Biotin synthase (bioB), Pseudomonas aeruginosa

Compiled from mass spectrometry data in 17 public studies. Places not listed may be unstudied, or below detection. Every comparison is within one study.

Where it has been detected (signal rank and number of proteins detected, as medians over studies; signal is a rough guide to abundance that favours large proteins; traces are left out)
cultured cells (Pseudomonas aeruginosa with Pseudomonas phage WCHPA-P1) [no. 750 of 3400 (1 study)]
cultured cells (Pseudomonas aeruginosa with Pseudomonas phage phiKZ) [no. 740 of 3000 (2 studies, 450 to 1000)]
cultured cells [no. 1100 of 2700 (12 studies, middle half 570 to 1400)]
intracellular in epithelial cells (Pseudomonas aeruginosa with Homo sapiens) [no. 2100 of 4200 (1 study)]

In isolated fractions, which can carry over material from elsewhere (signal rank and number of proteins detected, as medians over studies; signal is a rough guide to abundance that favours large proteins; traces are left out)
cultured cells, soluble fraction [no. 480 of 2200 (1 study)]

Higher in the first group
Pseudomonas aeruginosa clinical isolate LESB58 grown in cation-adjusted Mueller-Hinton broth | hydrogen peroxide (2 h) vs untreated 2 h control | 1.5x (n=4)
Pseudomonas aeruginosa UCBPP-PA14 cells in MOPS minimal medium | transition to carbon starvation (immediately after switch) vs 48 h nitrogen starvation | 4.9x (n=4)
Pseudomonas aeruginosa UCBPP-PA14 cells in MOPS minimal medium | 24 h carbon starvation (after nitrogen starvation) vs 48 h nitrogen starvation | 2.3x (n=4)
Pseudomonas aeruginosa UCBPP-PA14 cells in MOPS minimal medium | nutrient-replete growth vs 48 h nitrogen starvation | 15x (n=4)
Pseudomonas aeruginosa PA14 liquid cultures | 3 h vs 1 h of growth | 1.5x (n=4)

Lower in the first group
Pseudomonas aeruginosa clinical isolate LESB58 grown in cation-adjusted Mueller-Hinton broth | carbenicillin (4 h) vs untreated 4 h control | 1.8x (n=4)
Pseudomonas aeruginosa cultured in LB medium to early stationary phase | oxaborole-resistant mutant 5 vs wild type | 2x (n=4)
Pseudomonas aeruginosa cultured in LB medium to early stationary phase | oxaborole-resistant mutant 7 vs wild type | 1.9x (n=4)
Pseudomonas aeruginosa PA14 liquid cultures | 6 h vs 1 h of growth | 1.8x (n=4)
Pseudomonas aeruginosa PA14 liquid cultures | 10 h vs 1 h of growth | 2.2x (n=4)
Pseudomonas aeruginosa PAO1 cells | 10 µM D3 vs DMSO | 1.7x (n=4)

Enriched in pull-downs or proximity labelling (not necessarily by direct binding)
probe-labelled, biotin-enriched proteins from Pseudomonas aeruginosa PAO1 cells | heme probe IW02 vs DMSO | 2.2x (n=4)